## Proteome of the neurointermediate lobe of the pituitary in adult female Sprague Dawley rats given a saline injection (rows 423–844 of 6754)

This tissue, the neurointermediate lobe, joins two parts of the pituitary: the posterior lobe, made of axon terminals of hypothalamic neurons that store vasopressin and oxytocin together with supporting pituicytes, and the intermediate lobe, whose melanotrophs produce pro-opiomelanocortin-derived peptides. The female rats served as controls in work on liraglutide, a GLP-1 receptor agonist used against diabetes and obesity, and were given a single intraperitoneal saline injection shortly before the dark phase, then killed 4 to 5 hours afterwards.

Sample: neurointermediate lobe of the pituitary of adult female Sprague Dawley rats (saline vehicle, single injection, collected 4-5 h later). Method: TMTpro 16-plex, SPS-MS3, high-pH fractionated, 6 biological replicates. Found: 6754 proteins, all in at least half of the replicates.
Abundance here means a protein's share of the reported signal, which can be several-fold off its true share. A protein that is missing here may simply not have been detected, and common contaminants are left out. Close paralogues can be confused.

Cytoplasmic aconitate hydratase (Aco1): 430 ppm; Voltage-dependent calcium channel subunit alpha-2/delta-1 (Cacna2d1): 430 ppm; Isoleucine--tRNA ligase (Iars2): 420 ppm; NSF attachment protein gamma (Napg): 420 ppm; Fetuin-B (Fetub): 420 ppm; AP2-associated protein kinase 1 (Aak1): 420 ppm; Phospholipase A-2-activating protein (Plaa): 420 ppm; Destrin (Dstn): 420 ppm; DExH-box helicase 9 (Dhx9): 420 ppm; Elongation factor Tu, mitochondrial (Tufm): 420 ppm; Elongation factor 1-alpha 2 (Eef1a2): 420 ppm.
Ubiquitin carboxyl-terminal hydrolase 7 (Usp7): 420 ppm; Propionyl-CoA carboxylase alpha chain, mitochondrial (Pcca): 420 ppm; Heterogeneous nuclear ribonucleoprotein C (LOC100911576): 420 ppm; S-phase kinase-associated protein 1 (Skp1): 420 ppm; ATP-binding cassette subfamily E member 1 (Abce1): 420 ppm; Tripeptidyl-peptidase 2 (Tpp2): 420 ppm; Non-muscle caldesmon (Cald1): 420 ppm; Aspartate aminotransferase, cytoplasmic (Got1): 420 ppm; Vesicle-associated membrane protein 2 (Vamp2): 410 ppm; Catenin delta 1 (Ctnnd1): 410 ppm; DnaJ (Hsp40) homolog, subfamily A, member 2 (Dnaja2): 410 ppm.
Heterogeneous nuclear ribonucleoproteins A2/B1 (Hnrnpa2b1): 410 ppm; Exportin-2 (Cse1l): 410 ppm; Heterogeneous nuclear ribonucleoprotein U-like 2 (Hnrnpul2): 410 ppm; 26S proteasome regulatory subunit 8 (Psmc5): 410 ppm; Tubulin tyrosine ligase-like 12 (Ttll12): 410 ppm; Tyrosine-protein phosphatase non-receptor type 11 (Ptpn11): 410 ppm; Serrate, RNA effector molecule (Srrt): 410 ppm; Polypyrimidine tract-binding protein 1 (Ptbp1): 410 ppm; RCG31562, isoform CRA_b (Tardbp): 410 ppm; Kinesin-like protein (Kif21a): 410 ppm; Ras-related protein Rab-7a (Rab7a): 410 ppm.
Epoxide hydrolase 1 (Ephx1): 410 ppm; 116 kDa U5 small nuclear ribonucleoprotein component (Eftud2): 410 ppm; Ceramidase (Asah1): 410 ppm; Laminin subunit alpha 2 (Lama2): 410 ppm; Protein kinase C alpha type (Prkca): 410 ppm; Catenin beta-1 (Ctnnb1): 410 ppm; Nodal modulator 1 (Nomo1): 410 ppm; EH domain-containing protein 1 (Ehd1): 410 ppm; Prolyl endopeptidase-like (Prepl): 410 ppm; Thioredoxin reductase 1, cytoplasmic (Txnrd1): 410 ppm; Heparan sulfate proteoglycan 2 (Hspg2): 410 ppm.
Neurobeachin (Nbea): 410 ppm; Dynactin subunit 2 (Dctn2): 410 ppm; Long-chain fatty acid transport protein 1 (Slc27a1): 410 ppm; Aldehyde dehydrogenase family 3 member A2 (Aldh3a2): 410 ppm; Myb-binding protein 1A (Mybbp1a): 400 ppm; Leucine--tRNA ligase (Lars): 400 ppm; GRIP1-associated protein 1 (Gripap1): 400 ppm; RAN GTPase-activating protein 1 (Rangap1): 400 ppm; Proteasome subunit alpha type-1 (Psma1): 400 ppm; Dihydrolipoyllysine-residue succinyltransferase component of 2-oxoglutarate dehydrogenase complex, mitochondrial (Dlst): 400 ppm; Major vault protein (Mvp): 400 ppm.
Prolyl endopeptidase (Prep): 400 ppm; Heterogeneous nuclear ribonucleoprotein L (Hnrnpl): 400 ppm; Afamin (Afm): 400 ppm; Active breakpoint cluster region-related protein (Abr): 400 ppm; Desmoplakin (Dsp): 400 ppm; Non-selective voltage-gated ion channel VDAC3 (Vdac3): 400 ppm; 6-phosphogluconate dehydrogenase, decarboxylating (Pgd): 400 ppm; Interleukin enhancer-binding factor 3 (Ilf3): 400 ppm; cAMP-dependent protein kinase type I-alpha regulatory subunit (Prkar1a): 400 ppm; 3-hydroxyacyl-CoA dehydrogenase type-2 (Hsd17b10): 400 ppm; Plastin-3 (Pls3): 400 ppm.
Alpha-centractin (Actr1a): 400 ppm; Long-chain-fatty-acid--CoA ligase 1 (Acsl1): 400 ppm; Cytoskeleton-associated protein 4 (Ckap4): 390 ppm; Cullin 4B (Cul4b): 390 ppm; Protein diaphanous homolog 1 (Diaph1): 390 ppm; Adaptor-related protein complex 1 subunit gamma 1 (Ap1g1): 390 ppm; AP complex subunit beta (Ap1b1): 390 ppm; LanC lantibiotic synthetase component C-like 2 (Bacterial) (Lancl2): 390 ppm; Small ribosomal subunit protein eS10 (Rps10): 390 ppm; Heterogeneous nuclear ribonucleoprotein D0 (Hnrnpd): 390 ppm; Erythrocyte membrane protein band 4.1-like 2 (Epb41l2): 390 ppm.
RAB10, member RAS oncogene family (Rab10): 390 ppm; Polyadenylate-binding protein 1 (Pabpc1): 390 ppm; Sec1 family domain-containing protein 1 (Scfd1): 390 ppm; Kinesin light chain 1 (Klc1): 390 ppm; Insulin-degrading enzyme (Ide): 390 ppm; Coiled-coil domain-containing protein 80 (Ccdc80): 390 ppm; Reticulocalbin-2 (Rcn2): 390 ppm; Large ribosomal subunit protein uL30 (Rpl7): 390 ppm; Ras-related protein Rab-1B (Rab1b): 390 ppm; RNA helicase (Dhx15): 390 ppm; Structural maintenance of chromosomes protein (Smc3): 390 ppm.
Phosphoribosylformylglycinamidine synthase (Pfas): 390 ppm; RNA helicase (Ddx17): 390 ppm; Galectin-1 (Lgals1): 390 ppm; Fibrinogen alpha chain (Fga): 390 ppm; Scaffold attachment factor B1 (Safb): 390 ppm; Succinate dehydrogenase [ubiquinone] flavoprotein subunit, mitochondrial (Sdha): 380 ppm; Septin (Sept4): 380 ppm; NADP-dependent malic enzyme (Me1): 380 ppm; Brefeldin A-inhibited guanine nucleotide-exchange protein 1 (Arfgef1): 380 ppm; Non-POU domain-containing octamer-binding protein (Nono): 380 ppm; Splicing factor proline and glutamine-rich (Sfpq): 380 ppm.
Chitinase (Chia): 380 ppm; Serine/threonine-protein kinase PAK 2 (Pak2): 380 ppm; Citrate synthase, mitochondrial (Cs): 380 ppm; Adenosylhomocysteinase (Ahcy): 380 ppm; Dihydrolipoyl dehydrogenase, mitochondrial (Dld): 380 ppm; Hypoxanthine-guanine phosphoribosyltransferase (Hprt1): 380 ppm; cAMP-dependent protein kinase (Prkaca): 380 ppm; Signal transducer and activator of transcription (Stat5b): 380 ppm; Platelet-activating factor acetylhydrolase IB subunit alpha (Pafah1b1): 380 ppm; Gamma-adducin (Add3): 380 ppm; Alpha-internexin (Ina): 380 ppm.
Dynamin GTPase (Dnm2): 380 ppm; Nuclear migration protein nudC (LOC100911422): 380 ppm; AMP deaminase 2 (Ampd2): 380 ppm; Elongation factor 1-beta (Eef1b2): 380 ppm; 10 kDa heat shock protein, mitochondrial (Hspe1): 380 ppm; Nucleobindin-2 (Nucb2): 380 ppm; Radixin (Rdx): 380 ppm; Rap1 GTPase-GDP dissociation stimulator 1 (Rap1gds1): 370 ppm; ATPase phospholipid-transporting 9A (putative) (Atp9a): 370 ppm; Carbamoyl-phosphate synthetase 2, aspartate transcarbamylase, and dihydroorotase (Cad): 370 ppm; UMP-CMP kinase (Cmpk1): 370 ppm.
UTP--glucose-1-phosphate uridylyltransferase (Ugp2): 370 ppm; Dihydropyrimidinase-related protein 3 (Dpysl3): 370 ppm; Ribonuclease inhibitor (Rnh1): 370 ppm; Dipeptidyl peptidase 3 (Dpp3): 370 ppm; Cullin-3 (Cul3): 370 ppm; Carbonyl reductase (Cbr1): 370 ppm; Alpha-1,3/1,6-mannosyltransferase ALG2 (Alg2): 370 ppm; Splicing factor 3b, subunit 3 (Sf3b3): 370 ppm; Tyrosine--tRNA ligase, cytoplasmic (Yars1): 370 ppm; Acyl-CoA thioesterase 9 (Acot9): 370 ppm; Small ribosomal subunit protein uS3 (Rps3): 370 ppm.
Apoptosis-inducing factor 1, mitochondrial (Aifm1): 370 ppm; Nucleosome assembly protein 1-like 4 (Nap1l4): 370 ppm; Fibronectin (Fn1): 370 ppm; Similar to RIKEN cDNA 5830475I06 (RGD1311744): 370 ppm; Neuroendocrine convertase 2 (Pcsk2): 370 ppm; Annexin A1 (Anxa1): 370 ppm; Developmentally-regulated GTP-binding protein 2 (Drg2): 370 ppm; Protein-L-isoaspartate(D-aspartate) O-methyltransferase (Pcmt1): 370 ppm; Tumor protein p53-binding protein 1 (Tp53bp1): 370 ppm; Golgin A3 (Golga3): 370 ppm; Poly(rC)-binding protein 1 (Pcbp1): 370 ppm.
Eukaryotic translation initiation factor 5 (Eif5): 360 ppm; Mitochondrial import receptor subunit TOM34 (Tomm34): 360 ppm; Proline-rich coiled-coil 2C (Prrc2c): 360 ppm; CAP-Gly domain-containing linker protein 2 (Clip2): 360 ppm; Proteasome subunit alpha type-4 (Psma4): 360 ppm; Myristoylated alanine-rich C-kinase substrate (Marcks): 360 ppm; Ubiquitin carboxyl-terminal hydrolase (Usp14): 360 ppm; Lon protease homolog, mitochondrial (Lonp1): 360 ppm; 3-ketoacyl-CoA thiolase, mitochondrial (Acaa2): 360 ppm; Unconventional myosin-Ic (Myo1c): 360 ppm; Methyl-CpG-binding protein 2 (Mecp2): 360 ppm.
Methionine--tRNA ligase, cytoplasmic (Mars): 360 ppm; Carbonic anhydrase 1 (Ca1): 360 ppm; Neuronal-specific septin-3 (Septin3): 360 ppm; Epidermal growth factor receptor pathway substrate 15-like 1 (Eps15l1): 360 ppm; Tenascin C (Tnc): 360 ppm; COP9 signalosome complex subunit 2 (Cops2): 360 ppm; Calretinin (Calb2): 360 ppm; GMP synthase [glutamine-hydrolyzing] (Gmps): 360 ppm; Peroxiredoxin-like 2A (Prxl2a): 360 ppm; Thimet oligopeptidase (Thop1): 360 ppm; Ski2-like RNA helicase (Skiv2l): 360 ppm.
RCG40648, isoform CRA_b (Sec23ip): 360 ppm; Agrin (Agrn): 360 ppm; Thioredoxin (Txn): 360 ppm; Tetratricopeptide repeat domain 37 (Ttc37): 360 ppm; Ubiquitin carboxyl-terminal hydrolase 47 (Usp47): 360 ppm; Complement factor B (Cfb): 360 ppm; Somatotropin (Gh1): 360 ppm; SWI/SNF-related, matrix-associated, actin-dependent regulator of chromatin, subfamily c, member 2 (Smarcc2): 360 ppm; Dolichyl-diphosphooligosaccharide--protein glycosyltransferase subunit 2 (Rpn2): 360 ppm; AFG3-like matrix AAA peptidase subunit 2 (Afg3l2): 360 ppm; Lumican (Lum): 360 ppm.
Tropomyosin alpha-1 chain (Tpm1): 360 ppm; Kinesin-like protein KIF1A (Kif1a): 360 ppm; Isocitrate dehydrogenase (Idh3a): 360 ppm; Small G protein-signaling modulator 1 (Sgsm1): 360 ppm; RAB11-binding and LisH domain, coiled-coil and HEAT repeat-containing (Relch): 350 ppm; Ras-related C3 botulinum toxin substrate 1 (Rac1): 350 ppm; Vacuolar protein sorting 13 homolog A (Vps13a): 350 ppm; Large ribosomal subunit protein uL3 (Rpl3): 350 ppm; Transforming protein RhoA (Rhoa): 350 ppm; B cell receptor associated protein 31 (Bcap31): 350 ppm; Renin receptor (Atp6ap2): 350 ppm.
WAS/WASL-interacting protein family member 3-like (LOC102557111): 350 ppm; NADH dehydrogenase [ubiquinone] flavoprotein 1, mitochondrial (Ndufv1): 350 ppm; Heat shock 70 kDa protein 1A (Hspa1a): 350 ppm; Histone H1.0 (H1-0): 350 ppm; Sorting nexin-2 (Snx2): 350 ppm; RNA-splicing ligase RtcB homolog (Rtcb): 350 ppm; Receptor-type tyrosine-protein phosphatase-like N (Ptprn): 350 ppm; Erlin-2 (Erlin2): 350 ppm; Cytosolic acyl coenzyme A thioester hydrolase (Acot7): 350 ppm; Rho-associated protein kinase (Rock2): 350 ppm; Septin-9 (Septin9): 350 ppm.
Ketimine reductase mu-crystallin (Crym): 350 ppm; Guanylate-binding protein 2 (Gbp2): 350 ppm; von Willebrand factor A domain-containing protein 5A (Vwa5a): 350 ppm; Proteasome (Prosome, macropain) 26S subunit, non-ATPase, 12 (Psmd12): 350 ppm; Eukaryotic translation initiation factor 4A1 (Eif4a1): 350 ppm; Splicing factor 3a, subunit 3 (Sf3a3): 350 ppm; Inositol polyphosphate-4-phosphatase type I A (Inpp4a): 350 ppm; Lectin, mannose-binding, 1, isoform CRA_a (Lman1): 350 ppm; Ras-related protein Rab-2A (Rab2a): 340 ppm; Alpha-soluble NSF attachment protein (Napa): 340 ppm; DnaJ heat shock protein family (Hsp40) member C13 (Dnajc13): 340 ppm.
Kinesin family member 13B (Kif13b): 340 ppm; Decorin (Dcn): 340 ppm; Pyrroline-5-carboxylate reductase 3 (Pycr3): 340 ppm; Fibronectin type III domain-containing 3a (Fndc3a): 340 ppm; Cytosolic non-specific dipeptidase (Cndp2): 340 ppm; Lamin B2 (Lmnb2): 340 ppm; Murinoglobulin-1 (Mug1): 340 ppm; Ras-related protein Rab-1A (Rab1A): 340 ppm; ELKS/Rab6-interacting/CAST family member 1 (Erc1): 340 ppm; Neuroendocrine protein 7B2 (Scg5): 340 ppm; EH-domain-containing 4 (Ehd4): 340 ppm.
FERM domain-containing kindlin 2 (Fermt2): 340 ppm; Elongator complex protein 1 (Elp1): 340 ppm; 40S ribosomal protein S2 (AABR07066818.1): 340 ppm; ATPase H+-transporting V1 subunit H (Atp6v1h): 340 ppm; Isoleucine--tRNA ligase (Iars): 340 ppm; Heterogeneous nuclear ribonucleoprotein Q (Syncrip): 340 ppm; Small ribosomal subunit protein uS4 (Rps9): 340 ppm; Tudor domain-containing protein 7 (Tdrd7): 340 ppm; Protein phosphatase methylesterase 1 (Ppme1): 340 ppm; Probable ATP-dependent RNA helicase DDX5 (Ddx5): 340 ppm; Golgi brefeldin A-resistant guanine nucleotide exchange factor 1 (Gbf1): 340 ppm.
Creatine kinase (Ckmt1): 330 ppm; Afadin (Afdn): 330 ppm; Huntingtin-associated protein 1 (Hap1): 330 ppm; Follistatin-like 4 (Fstl4): 330 ppm; 4-aminobutyrate aminotransferase, mitochondrial (Abat): 330 ppm; Inorganic diphosphatase (Sar1a): 330 ppm; Calpastatin (Cast): 330 ppm; Catenin alpha-2 (Ctnna2): 330 ppm; Ras-related protein Rap-1b (Rap1b): 330 ppm; Cell division cycle and apoptosis regulator 1 (Ccar1): 330 ppm; 4-trimethylaminobutyraldehyde dehydrogenase (Aldh9a1): 330 ppm.
Family with sequence similarity 120A (Fam120a): 330 ppm; Glucosidase II alpha subunit (Ganab): 330 ppm; Beta-2-glycoprotein 1 (Apoh): 330 ppm; Aminoacylase-1A (Acy1a): 330 ppm; Aldehyde dehydrogenase 18 family, member A1 (Aldh18a1): 330 ppm; COP9 signalosome subunit 5 (Cops5): 330 ppm; Proteasome activator complex subunit 2 (Psme2): 330 ppm; Synaptophysin (Syp): 330 ppm; Ribosomal protein S6 kinase (Rps6ka3): 330 ppm; Heterogeneous nuclear ribonucleoprotein H (Hnrnph1): 330 ppm; Phosphofurin acidic cluster sorting protein 1 (Pacs1): 330 ppm.
Complement factor H (Cfh): 330 ppm; Signal transducer and activator of transcription (Stat1): 330 ppm; Cell cycle and apoptosis regulator 2 (Ccar2): 330 ppm; Catalase (Cat): 330 ppm; Importin 4 (Ipo4): 330 ppm; Signal recognition particle subunit SRP54 (Srp54): 330 ppm; SWI/SNF-related, matrix-associated, actin-dependent regulator of chromatin, subfamily a, member 5 (Smarca5): 330 ppm; Dedicator of cytokinesis 7 (Dock7): 330 ppm; Cysteine and glycine-rich protein 1 (Csrp1): 330 ppm; Tricarboxylate transport protein, mitochondrial (Slc25a1): 330 ppm; von Willebrand factor A domain-containing 8 (Vwa8): 330 ppm.
SERPINE1 mRNA-binding protein 1 (Serbp1): 330 ppm; Fructose-bisphosphate aldolase C (Aldoc): 330 ppm; Alpha-mannosidase (Man2c1): 330 ppm; Angiotensin-converting enzyme (Ace): 330 ppm; Band 3 anion transport protein (Slc4a1): 330 ppm; Transmembrane emp24 domain-containing protein 10 (Tmed10): 320 ppm; Transgelin-3 (Tagln3): 320 ppm; Eukaryotic translation initiation factor 4, gamma 2 (Eif4g2): 320 ppm; Dihydrolipoamide acetyltransferase component of pyruvate dehydrogenase complex (Dbt): 320 ppm; ADP-ribosylation factor-like GTPase 8A (Arl8a): 320 ppm; Heterogeneous nuclear ribonucleoprotein A/B (Hnrnpab): 320 ppm.
Guanine deaminase (Gda): 320 ppm; RNA transcription, translation and transport factor protein (Rtraf): 320 ppm; Dynein light intermediate chain (Dync1li2): 320 ppm; Non-selective voltage-gated ion channel VDAC2 (Vdac2): 320 ppm; Protein phosphatase 1 regulatory subunit 21 (Ppp1r21): 320 ppm; Cullin-5 (Cul5): 320 ppm; Importin 7 (Ipo7): 320 ppm; Dual specificity mitogen-activated protein kinase kinase 1 (Map2k1): 320 ppm; Heterogeneous nuclear ribonucleoprotein U-like 1 (Hnrnpul1): 320 ppm; cGMP-dependent 3',5'-cyclic phosphodiesterase (Pde2a): 320 ppm; Voltage-dependent calcium channel subunit alpha-2/delta-2 (Cacna2d2): 320 ppm.
Glutamate receptor ionotropic, kainate 3 (Grik3): 320 ppm; Synaptic vesicle glycoprotein 2A (Sv2a): 320 ppm; Tubulin polymerization-promoting protein (Tppp): 320 ppm; Phosphoserine aminotransferase (Psat1): 320 ppm; ATP-dependent 6-phosphofructokinase, liver type (Pfkl): 320 ppm; 60S ribosomal protein L13a (Rpl13a): 320 ppm; ADP-ribosylation factor-like protein 3 (Arl3): 320 ppm; Tripartite motif-containing 25 (Trim25): 320 ppm; Adaptor-related protein complex 3 subunit beta 1 (Ap3b1): 320 ppm; Collagen type VI alpha 1 chain (Col6a1): 320 ppm; NSFL1 cofactor p47 (Nsfl1c): 320 ppm.
Acetyl-CoA carboxylase 1 (Acaca): 310 ppm; Rho GDP-dissociation inhibitor 1 (Arhgdia): 310 ppm; Synaptotagmin-like protein 4 (Sytl4): 310 ppm; Ubiquitin-like modifier-activating enzyme 2 (Uba2): 310 ppm; Actin-related protein 2/3 complex subunit 2 (Arpc2): 310 ppm; Antithrombin-III (Serpinc1): 310 ppm; Aspartate-beta-hydroxylase (Asph): 310 ppm; Dihydropteridine reductase (Qdpr): 310 ppm; Serine/threonine-protein kinase mTOR (Mtor): 310 ppm; 40S ribosomal protein S17 (LOC100362366): 310 ppm; A-kinase anchor protein 2 (Akap2): 310 ppm.
Malectin (Mlec): 310 ppm; Nucleoporin 205 (Nup205): 310 ppm; Actin-related protein 2 (Actr2): 310 ppm; Mannose-6-phosphate isomerase (Mpi): 310 ppm; Eukaryotic translation initiation factor 5A-1 (Eif5a): 310 ppm; Cold shock domain-containing protein E1 (Csde1): 310 ppm; Intersectin-1 (Itsn1): 310 ppm; General transcription factor II-I (Gtf2i): 310 ppm; NADH dehydrogenase [ubiquinone] 1 alpha subcomplex subunit 9, mitochondrial (Ndufa9): 310 ppm; Ezrin (Ezr): 310 ppm; Reticulocalbin 1 (Rcn1): 310 ppm.
Switching B-cell complex subunit SWAP70 (Swap70): 310 ppm; Eukaryotic translation initiation factor 3 subunit B (Eif3b): 310 ppm; Serpin H1 (Serpinh1): 310 ppm; Rho GTPase-activating protein 1 (Arhgap1): 310 ppm; Haptoglobin (Hp): 310 ppm; MAP kinase-activating death domain protein (Madd): 310 ppm; Neurofilament medium polypeptide (Nefm): 310 ppm; Hippocalcin-like protein 1 (Hpcal1): 310 ppm; Huntingtin-interacting protein 1-related (Hip1r): 310 ppm; Unconventional myosin-Ib (Myo1b): 310 ppm; Argininosuccinate lyase (Asl): 310 ppm.
SPARC/osteonectin, cwcv and kazal-like domains proteoglycan 2 (Spock2): 310 ppm; Large ribosomal subunit protein uL1 (Rpl10a): 310 ppm; Tropomyosin alpha-3 chain (Tpm3): 310 ppm; ATP synthase F(0) complex subunit e, mitochondrial (Atp5me): 310 ppm; Ras-related protein Rab-14 (Rab14): 310 ppm; Large ribosomal subunit protein uL16 (Rpl10): 310 ppm; Succinate--CoA ligase (Suclg2): 310 ppm; Collagen type VI alpha 2 chain (Col6a2): 310 ppm; Glucosylceramidase beta (Gba): 310 ppm; Actin-related protein 2/3 complex subunit 3 (Arpc3): 310 ppm; Septin (Sept5): 310 ppm.
Ras-related protein Rab-3B (Rab3b): 310 ppm; Superoxide dismutase [Mn], mitochondrial (Sod2): 300 ppm; UPF1, RNA helicase and ATPase (Upf1): 300 ppm; A-kinase-anchoring protein 9 (Akap9): 300 ppm; Laminin subunit beta 1 (Lamb1): 300 ppm; Filamin-C (Flnc): 300 ppm; Rabphilin-3A (Rph3a): 300 ppm; Small ribosomal subunit protein RACK1 (Rack1): 300 ppm; Proliferation-associated protein 2G4 (Pa2g4): 300 ppm; Glycine--tRNA ligase (Gars1): 300 ppm; RNA 3'-terminal-phosphate cyclase (ATP) (Rtca): 300 ppm.
Rab3 GTPase-activating protein non-catalytic subunit (Rab3gap2): 300 ppm; Nischarin (Nisch): 300 ppm; Nucleosome assembly protein 1-like 1 (Nap1l1): 300 ppm; Centrosomal protein 170 (Cep170): 300 ppm; Receptor-type tyrosine-protein phosphatase S (Ptprs): 300 ppm; Sorbin and SH3 domain-containing protein 1 (Sorbs1): 300 ppm; Dihydropyrimidinase-related protein 4 (Dpysl4): 300 ppm; Sorting and assembly machinery component 50 homolog (Samm50): 300 ppm; ES1 protein homolog, mitochondrial (P56571): 300 ppm; Methylcrotonoyl-CoA carboxylase beta chain, mitochondrial (Mccc2): 300 ppm; Coiled-coil-helix-coiled-coil-helix domain-containing 3 (Chchd3): 300 ppm.
Prolargin (Prelp): 300 ppm; Sister chromatid cohesion protein PDS5 homolog B (Pds5b): 300 ppm; Ribose-phosphate diphosphokinase (LOC314140): 300 ppm; Prenylcysteine oxidase 1 (Pcyox1): 300 ppm; Beta-enolase (Eno3): 300 ppm; Family with sequence similarity 114, member A1 (Fam114a1): 300 ppm; Electron transfer flavoprotein subunit beta (Etfb): 300 ppm; Long-chain-fatty-acid--CoA ligase ACSBG1 (Acsbg1): 300 ppm; Signal recognition particle 72 (Srp72): 300 ppm; Ester hydrolase C11orf54 homolog (Q5U2Q3): 300 ppm; Cell division control protein 42 homolog (Cdc42): 300 ppm.
Ubiquitin thioesterase OTUB1 (Otub1): 300 ppm; Beta-soluble NSF attachment protein (Napb): 300 ppm; Alpha-2-HS-glycoprotein (Ahsg): 300 ppm; Importin 9 (Ipo9): 300 ppm; Caskin-1 (Caskin1): 300 ppm; Scaffold protein ILK (Ilk): 300 ppm; Glucosidase 2 subunit beta (Prkcsh): 300 ppm; Sorting nexin-5 (Snx5): 300 ppm; Serine-threonine kinase receptor-associated protein (Strap): 300 ppm; E3 ubiquitin-protein ligase (Nedd4): 300 ppm; Syntaxin-binding protein 5 (Stxbp5): 290 ppm.
Cullin 1 (Cul1): 290 ppm; Synaptotagmin-5 (Syt5): 290 ppm; PDZ and LIM domain protein 5 (Pdlim5): 290 ppm; RNA-binding motif protein, X chromosome retrogene-like (Rbmxrtl): 290 ppm; Serine/threonine-protein phosphatase 5 (Ppp5c): 290 ppm; Thyroid hormone receptor-associated protein 3 (Thrap3): 290 ppm; Multifunctional protein ADE2 (Paics): 290 ppm; UDP-N-acetylglucosamine--peptide N-acetylglucosaminyltransferase 110 kDa subunit (Ogt): 290 ppm; Alpha-2-macroglobulin receptor-associated protein (Lrpap1): 290 ppm; Proteasome 26S subunit, ATPase 6 (Psmc6): 290 ppm; Lymphocyte cytosolic protein 1 (Lcp1): 290 ppm.
G-protein coupled receptor-associated sorting protein 1 (Gprasp1): 290 ppm; Glycogen debranching enzyme (Agl): 290 ppm; Sqrdl protein (Sqor): 290 ppm; Stromal interaction molecule 1 (Stim1): 290 ppm; Tubulin-specific chaperone D (Tbcd): 290 ppm; Acylamino-acid-releasing enzyme (Apeh): 290 ppm; G1 to S phase transition 1 (Gspt1): 290 ppm; Prohibitin 1 (Phb1): 290 ppm; Jouberin (Ahi1): 290 ppm; Endophilin-A1 (Sh3gl2): 290 ppm; STE20-like serine/threonine-protein kinase (Slk): 290 ppm.
Neurexin-1-beta (Nrxn1): 290 ppm; Glutathione S-transferase Mu 1 (Gstm1): 290 ppm; CD2-associated protein (Cd2ap): 290 ppm; Sodium/potassium-transporting ATPase subunit beta-3 (Atp1b3): 290 ppm; Solute carrier family 25 member 24 (Slc25a24): 290 ppm; Peptidyl-prolyl cis-trans isomerase B (Ppib): 290 ppm; LIM and SH3 domain protein 1 (Lasp1): 290 ppm; Enhancer of mRNA-decapping protein 4 (Edc4): 290 ppm; Dipeptidyl aminopeptidase-like protein 6 (Dpp6): 290 ppm; MAP7 domain-containing protein 2 (Map7d2): 290 ppm; Insulin-like growth factor 2 receptor (Igf2r): 290 ppm.
Small nuclear ribonucleoprotein D2 polypeptide (Snrpd2): 290 ppm; Glyoxalase domain-containing protein 4 (Glod4): 290 ppm; SEC24 homolog C, COPII coat complex component (Sec24c): 290 ppm; Ankyrin repeat and FYVE domain-containing 1 (Ankfy1): 290 ppm.